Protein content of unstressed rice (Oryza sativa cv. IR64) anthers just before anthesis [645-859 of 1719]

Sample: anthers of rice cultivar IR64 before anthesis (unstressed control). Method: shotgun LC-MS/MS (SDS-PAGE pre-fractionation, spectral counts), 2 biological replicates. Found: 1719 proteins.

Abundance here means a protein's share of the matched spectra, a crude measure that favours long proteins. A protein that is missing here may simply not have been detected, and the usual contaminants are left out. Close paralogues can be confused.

Rank	Id	Protein	Share (%)
645	LOC_Os04g59210.1	peroxidase precursor, putative, expressed	0.046
646	LOC_Os01g61920.1	Core histone H2A/H2B/H3/H4 domain containing protein, putative, expressed	0.046
647	ALDP	Fructose-bisphosphate aldolase, chloroplastic	0.046
648	LOC_Os06g51370.1	OsSCP38 - Putative Serine Carboxypeptidase homologue, expressed	0.046
649	LOC_Os04g46190.1	ubiquitin carboxyl-terminal hydrolase, family 1, putative, expressed	0.046
650	LOC_Os08g34720.1	D-3-phosphoglycerate dehydrogenase, chloroplast precursor, putative, expressed	0.046
651	LOC_Os07g42450.1	ribosomal protein S2, putative, expressed	0.046
652	AGPL3	Glucose-1-phosphate adenylyltransferase large subunit 3, chloroplastic/amyloplastic	0.046
653	LOC_Os08g33720.1	lactate/malate dehydrogenase, putative, expressed	0.046
654	PDC2	Pyruvate decarboxylase 2	0.046
655	LOC_Os10g28120	glycosyl hydrolase, putative, expressed	0.046
656	LOC_Os02g01920.1	GHMP kinases ATP-binding protein, putative, expressed	0.046
657	LOC_Os06g34040.1	DJ-1 family protein, putative, expressed	0.046
658	LOC_Os01g47080.1	pyruvate kinase, putative, expressed	0.046
659	Os08g0327400	Enoyl-[acyl-carrier-protein] reductase [NADH] 1, chloroplastic	0.046
660	LOC_Os03g53950	strictosidine synthase, putative, expressed	0.046
661	ACLB-1	ATP-citrate synthase beta chain protein 1	0.046
662	LOC_Os01g13430.1	importin-alpha re-exporter, putative, expressed	0.046
663	LOC_Os11g21990	expressed protein	0.046
664	LOC_Os11g24450	mitochondrial carrier protein, putative, expressed	0.046
665	PAG1	Proteasome subunit alpha type-3	0.046
666	LOC_Os07g15880.1	mitochondrial prohibitin complex protein 2, putative, expressed	0.046
667	LOC_Os01g69130.2	dynamin family protein, putative, expressed	0.046
668	LOC_Os02g10300.1	polygalacturonase, putative, expressed	0.046
669	LOC_Os03g46490	40S ribosomal protein S21, putative, expressed	0.046
670	LOC_Os05g26660.1	NADH-ubiquinone oxidoreductase, mitochondrial precursor, putative, expressed	0.046
671	LOC_Os02g39950.1	EF hand family protein, putative, expressed	0.046
672	LOC_Os11g45730	pectinesterase, putative, expressed	0.045
673	LOC_Os05g08840.1	DnaK family protein, putative, expressed	0.045
674	LOC_Os04g44240.1	cytokinin-O-glucosyltransferase 3, putative, expressed	0.045
675	LOC_Os02g13640.1	protein phosphatase 1 regulatory subunit SDS22, putative, expressed	0.045
676	PL10A	DEAD-box ATP-dependent RNA helicase 37	0.045
677	RPL9	Large ribosomal subunit protein uL6	0.045
678	Os01g0953600	Probable NADPH:quinone oxidoreductase 1	0.045
679	LOC_Os08g12520.1	expressed protein	0.045
680	PDIL5-2	Protein disulfide isomerase-like 5-2	0.045
681	CAB2R	Chlorophyll a-b binding protein 2, chloroplastic	0.045
682	LOC_Os04g59040.1	soluble inorganic pyrophosphatase, putative, expressed	0.045
683	LOC_Os02g57180.1	NADH dehydrogenase 1 alpha subcomplex subunit 9,mitochondrial precursor, putative, expressed	0.045
684	LKHA4	Leucine aminopeptidase	0.045
685	60SP0	Large ribosomal subunit protein uL10	0.045
686	LOC_Os04g01290.1	proteasome subunit, putative, expressed	0.045
687	PDIL1-4	Protein disulfide isomerase-like 1-4	0.045
688	LOC_Os05g48840.1	expressed protein	0.045
689	LOC_Os08g40790.4	DNA repair ATPase-related, putative, expressed	0.045
690	LOC_Os01g03950.1	glycosyl hydrolase, family 31, putative, expressed	0.045
691	LOC_Os02g05340.1	proteasome/cyclosome repeat containing protein, expressed	0.045
692	LOC_Os06g43760.1	tRNA synthetase class I, putative, expressed	0.045
693	RHD3	Protein ROOT HAIR DEFECTIVE 3	0.045
694	LOC_Os04g39440.2	ras-related protein, putative, expressed	0.045
695	LOC_Os01g21320.1	NAD dependent epimerase/dehydratase family domain containing protein, expressed	0.044
696	LOC_Os07g47700.1	NAD dependent epimerase/dehydratase family domain containing protein, expressed	0.044
697	LOC_Os11g06700	exo70 exocyst complex subunit, putative, expressed	0.044
698	LOC_Os01g73990.1	cytochrome b5-like Heme/Steroid binding domain containing protein, expressed	0.042
699	LOC_Os01g23610.1	dihydrolipoyl dehydrogenase, putative, expressed	0.042
700	LOC_Os06g29350.1	myosin, putative, expressed	0.042
701	LOC_Os03g21810	insulin-degrading enzyme, putative, expressed	0.042
702	LOC_Os03g02150	adapitin protein, putative, expressed	0.041
703	LOC_Os05g34180.1	hydrolase, NUDIX family, domain containing protein, expressed	0.041
704	LOC_Os05g01470.2	methionine S-methyltransferase, putative, expressed	0.041
705	LOC_Os09g06230.1	serine/threonine-protein kinase 16, putative, expressed	0.041
706	Os04g0670200	Oryzain beta chain	0.041
707	Os03g0645100	Pyruvate dehydrogenase E1 component subunit beta-4, chloroplastic	0.041
708	LOC_Os03g28400	transport protein particle component, Bet3, domain containing protein, expressed	0.041
709	LOC_Os06g07090.2	AP-1 complex subunit gamma-1, putative, expressed	0.041
710	LOC_Os05g40230.1	vacuolar ATP synthase subunit E, putative, expressed	0.041
711	OEP24	Outer envelope pore protein 24, chloroplastic	0.041
712	LOC_Os05g33100.1	endo-1,3	0.041
713	LOC_Os06g45440.1	haloacid dehalogenase-like hydrolase domain-containing protein 3, putative, expressed	0.041
714	LOC_Os12g43700	SCP-like extracellular protein, expressed	0.041
715	LOC_Os05g30580.1	OsSub46 - Putative Subtilisin homologue, expressed	0.041
716	LOC_Os05g30530.1	40S ribosomal protein S4, putative, expressed	0.041
717	Os09g0277800	Enoyl-[acyl-carrier-protein] reductase [NADH] 2, chloroplastic	0.041
718	LOC_Os08g34210.1	aldehyde dehydrogenase, putative, expressed	0.041
719	LOC_Os05g13830.1	TsetseEP precursor, putative, expressed	0.041
720	LOC_Os06g49470.1	peptidyl-prolyl cis-trans isomerase, putative, expressed	0.041
721	LOC_Os06g36400.1	HAD superfamily phosphatase, putative, expressed	0.041
722	LOC_Os02g37862.1	60S ribosomal protein L6, putative, expressed	0.041
723	LOC_Os08g01180.1	nicalin, putative, expressed	0.041
724	Os01g0505400	2-hydroxyacyl-CoA lyase	0.041
725	LOC_Os07g38760.1	HEAT repeat family protein, putative, expressed	0.041
726	LOC_Os01g74510.1	KIP1, putative, expressed	0.041
727	LOC_Os01g16190.1	26S proteasome non-ATPase regulatory subunit 14, putative, expressed	0.041
728	ETFA	Electron transfer flavoprotein subunit alpha, mitochondrial	0.041
729	LOC_Os08g28670.1	pathogenesis-related Bet v I family protein, putative, expressed	0.041
730	ISA3	Isoamylase 3, chloroplastic	0.041
731	LOC_Os01g67134.1	ribosomal L18p/L5e family protein, putative, expressed	0.041
732	LOC_Os01g48280.1	ubiquitin-conjugating enzyme, putative, expressed	0.041
733	CAD1	Probable cinnamyl alcohol dehydrogenase 1	0.041
734	MDAR5	Monodehydroascorbate reductase 5, chlorplastic	0.041
735	LOC_Os01g04290.1	glycosyl hydrolase family 10 protein, putative, expressed	0.041
736	Os01g0587000	Probable V-type proton ATPase subunit d	0.041
737	LOC_Os04g40660.3	MA3 domain containing protein, expressed	0.041
738	LOC_Os03g55040	UDP-glucoronosyl and UDP-glucosyl transferase domain containing protein, expressed	0.041
739	LOC_Os08g33460.1	expressed protein	0.041
740	LOC_Os04g08350.2	cysteine synthase, chloroplast/chromoplast precursor, putative, expressed	0.041
741	LOC_Os01g12730.1	ras-related protein, putative, expressed	0.041
742	LOC_Os01g47550.1	kinase, pfkB family, putative, expressed	0.041
743	PIP2-1	Probable aquaporin PIP2-1	0.041
744	LOC_Os05g44050.1	ras-related protein, putative, expressed	0.041
745	LOC_Os06g23440.1	eukaryotic translation initiation factor 1A, putative, expressed	0.041
746	LOC_Os01g43090.1	oxidoreductase, aldo/keto reductase family protein, putative, expressed	0.041
747	LOC_Os02g37590.1	glycerophosphoryl diester phosphodiesterase family protein, putative, expressed	0.041
748	Os12g0632700	Malate dehydrogenase, glyoxysomal	0.041
749	LOC_Os03g61510	pectinesterase inhibitor domain containing protein, expressed	0.041
750	LOC_Os11g05410	Ser/Thr protein phosphatase family protein, putative, expressed	0.041
751	HXK7	Hexokinase-7	0.041
752	RPT1A	26S proteasome regulatory subunit 7A	0.041
753	LOC_Os04g57750.1	plastocyanin-like domain containing protein, putative, expressed	0.041
754	GDH2	Glutamate dehydrogenase 2, mitochondrial	0.041
755	LOC_Os06g35470.1	L1P family of ribosomal proteins domain containing protein, expressed	0.041
756	LOC_Os05g46620.1	chaperone protein dnaJ 10, putative, expressed	0.041
757	LOC_Os06g50000.2	LYR motif containing protein, putative, expressed	0.041
758	LOC_Os03g11570	proteasome subunit, putative, expressed	0.041
759	LOC_Os07g10660.1	ribosomal protein, putative, expressed	0.041
760	LOC_Os04g30430.1	nuclear transport factor 2, putative, expressed	0.041
761	LOC_Os01g19470.1	nodal modulator 1 precursor, putative, expressed	0.041
762	APX4	Probable L-ascorbate peroxidase 4, peroxisomal	0.041
763	SODCC2	Superoxide dismutase [Cu-Zn] 2	0.041
764	LOC_Os12g38000	60S ribosomal protein L8, putative, expressed	0.041
765	LOC_Os02g40880.1	ribosomal protein L14, putative, expressed	0.041
766	LOC_Os05g30800.1	26S proteasome non-ATPase regulatory subunit 14, putative, expressed	0.041
767	LOC_Os08g45010.1	ABC transporter, ATP-binding protein, putative, expressed	0.041
768	LOC_Os06g51130.1	spotted leaf 11, putative, expressed	0.041
769	CBP31	Serine carboxypeptidase-like	0.041
770	LOC_Os12g41500	rhodanese-like domain containing protein, putative, expressed	0.041
771	LOC_Os04g47150.1	OsSub43 - Putative Subtilisin homologue, expressed	0.041
772	ADK-B	Adenylate kinase 4	0.041
773	LOC_Os02g03260.3	3-isopropylmalate dehydratase large subunit 2, putative, expressed	0.041
774	LOC_Os02g38290.2	cytochrome P450, putative, expressed	0.041
775	LOC_Os09g12290.1	bifunctional aspartokinase/homoserine dehydrogenase, chloroplast precursor, putative, expressed	0.041
776	LOC_Os09g28690.1	gibberellin receptor GID1L2, putative, expressed	0.041
777	LOC_Os01g07910.1	NADH-cytochrome b5 reductase, putative, expressed	0.041
778	LOC_Os02g19924.1	aminotransferase, classes I and II, domain containing protein, expressed	0.041
779	LOC_Os04g46620.1	T-complex protein, putative, expressed	0.041
780	LOC_Os04g25490.1	cytokinin-O-glucosyltransferase 2, putative, expressed	0.041
781	LOC_Os07g42950.1	40S ribosomal protein S6, putative, expressed	0.041
782	LOC_Os02g50550.1	dynamin, putative, expressed	0.04
783	RPS7	Small ribosomal subunit protein eS7	0.04
784	LOC_Os09g22000.1	hydrolase, HAD superfamily, Cof family, putative, expressed	0.04
785	LOC_Os04g42000.1	6,7-dimethyl-8-ribityllumazine synthase, chloroplast precursor, putative, expressed	0.04
786	LOC_Os02g52700.1	alpha-amylase precursor, putative, expressed	0.04
787	LOC_Os08g14330.1	aldose 1-epimerase, putative, expressed	0.04
788	R40G2	Ricin B-like lectin R40G2	0.04
789	LOC_Os03g57340	chaperone protein dnaJ, putative, expressed	0.04
790	LOC_Os07g06950.1	ubiquitin carboxyl-terminal hydrolase, putative, expressed	0.04
791	Os06g0265000	Asparagine synthetase [glutamine-hydrolyzing] 2	0.04
792	H2B.9	Histone H2B.9	0.04
793	LOC_Os09g29070.1	glucose-6-phosphate isomerase, putative, expressed	0.038
794	LOC_Os04g55720.1	D-3-phosphoglycerate dehydrogenase, chloroplast precursor, putative, expressed	0.037
795	LOC_Os04g32960.1	TUDOR protein with multiple SNc domains, putative, expressed	0.037
796	LOC_Os07g32880.1	ATP synthase gamma chain, putative, expressed	0.037
797	LOC_Os04g38540.2	aldose 1-epimerase, putative, expressed	0.037
798	Os06g0652400	Probable GDP-L-fucose synthase 1	0.037
799	LOC_Os12g35040.1	2,3-bisphosphoglycerate-independent phosphoglycerate mutase, putative, expressed	0.037
800	LOC_Os04g56646.1	MEE34, putative, expressed	0.037
801	LOC_Os06g15360.2	RAD23 DNA repair protein, putative, expressed	0.037
802	LOC_Os04g18200.1	dihydrodipicolinate synthase, chloroplast precursor, putative, expressed	0.037
803	Os04g0119400	Pyruvate dehydrogenase E1 component subunit alpha-3, chloroplastic	0.037
804	CAM1-1	Calmodulin-1	0.037
805	LOC_Os02g35500.1	NAD binding domain of 6-phosphogluconate dehydrogenase containing protein, expressed	0.037
806	LOC_Os07g08030.1	ribose-5-phosphate isomerase A, putative, expressed	0.037
807	PXG	Peroxygenase	0.037
808	LOC_Os08g03520.1	retrotransposon protein, putative, Ty1-copia subclass, expressed	0.037
809	NTRB	Thioredoxin reductase NTRB	0.037
810	LOC_Os02g37580.1	fimbrin-like protein 2, putative, expressed	0.037
811	LOC_Os07g37730.1	NADH-ubiquinone oxidoreductase, mitochondrial precursor, putative, expressed	0.037
812	CARB	Carbamoyl phosphate synthase arginine-specific large chain, chloroplastic	0.037
813	LOC_Os05g36260.1	soluble inorganic pyrophosphatase, putative, expressed	0.037
814	LOC_Os08g41790.1	phosphoribulokinase/Uridine kinase family protein, expressed	0.037
815	LOC_Os12g06270	retrotransposon protein, putative, unclassified, expressed	0.037
816	LOC_Os01g09000.1	glutaminyl-tRNA synthetase, putative, expressed	0.037
817	LOC_Os06g34690.1	T-complex protein, putative, expressed	0.037
818	LOC_Os02g18380.1	60S ribosomal protein L27-3, putative, expressed	0.037
819	VDAC3	Mitochondrial outer membrane protein porin 3	0.037
820	LOC_Os03g03350	polygalacturonase, putative, expressed	0.037
821	LOC_Os02g01270.1	START domain containing protein, expressed	0.037
822	COPE1	Coatomer subunit epsilon-1	0.037
823	LOC_Os12g38110	importin subunit beta, putative, expressed	0.037
824	LOC_Os01g54940.1	dehydrogenase, putative, expressed	0.037
825	LOC_Os08g13690.1	60S ribosomal protein L7, putative, expressed	0.037
826	LOC_Os04g17050.1	glutaredoxin family protein, expressed	0.037
827	LOC_Os04g42600.1	polyadenylate-binding protein, putative, expressed	0.037
828	LOC_Os01g68790.3	RNA recognition motif containing protein, putative, expressed	0.037
829	LOC_Os01g66330.1	ATP-dependent Clp protease ATP-binding subunit clpX, putative, expressed	0.037
830	CSN6	COP9 signalosome complex subunit 6	0.037
831	LOC_Os08g23360.1	signal recognition particle 68 kDa protein, putative, expressed	0.037
832	LOGL1	Probable cytokinin riboside 5'-monophosphate phosphoribohydrolase LOGL1	0.037
833	LOC_Os05g31000.1	nascent polypeptide-associated complex subunit alpha, putative, expressed	0.037
834	LOC_Os04g51630.2	60S ribosomal protein L7, putative, expressed	0.037
835	LOC_Os04g39700.1	60S ribosomal protein L6, putative, expressed	0.037
836	LOC_Os02g35760.1	STRUBBELIG-RECEPTOR FAMILY 7 precursor, putative, expressed	0.037
837	LOC_Os08g45150.1	GDSL-like lipase/acylhydrolase, putative, expressed	0.037
838	LOC_Os09g34970.1	arsenical pump-driving ATPase, putative, expressed	0.037
839	LOC_Os05g48980.1	ras-related protein, putative, expressed	0.037
840	LOC_Os09g39570.1	beta-amylase, putative, expressed	0.037
841	LOC_Os12g33958.1	NADH-ubiquinone oxidoreductase 49 kDa subunit, putative, expressed	0.037
842	LOC_Os02g24634.1	photosystem II D2 protein, putative, expressed	0.037
843	LOC_Os03g22340.1	60S ribosomal protein L22-2, putative, expressed	0.037
844	LOC_Os04g26841.1	importin-8, putative, expressed	0.037
845	AP37	Aspartyl protease 37	0.037
846	LOC_Os03g62490	prohibitin-2, putative, expressed	0.037
847	Os04g0379900	Stearoyl-[acyl-carrier-protein] 9-desaturase 5, chloroplastic	0.037
848	LOC_Os11g34350	ATP-binding cassette sub-family E member 1, putative, expressed	0.037
849	LOC_Os07g48229.1	vacuolar-sorting receptor precursor, putative, expressed	0.037
850	LOC_Os03g02710	hydroxymethylglutaryl-CoA synthase, putative, expressed	0.037
851	LOC_Os01g18070.1	bacterial transferase hexapeptide domain containing protein, expressed	0.037
852	LOC_Os02g52390.1	M16 domain containing zinc peptidase, putative, expressed	0.037
853	LOC_Os05g28510.1	importin subunit beta, putative, expressed	0.037
854	ARD2	Acireductone dioxygenase 2	0.037
855	NAP1;1	Nucleosome assembly protein 1;1	0.037
856	LOC_Os05g35710.1	coiled-coil domain-containing protein 47 precursor, putative, expressed	0.037
857	LOC_Os08g05830.1	transaldolase, putative, expressed	0.037
858	LOC_Os07g25420.1	26S proteasome non-ATPase regulatory subunit 8, putative, expressed	0.037
859	LOC_Os05g51420.3	hypersensitive-induced response protein, putative, expressed	0.037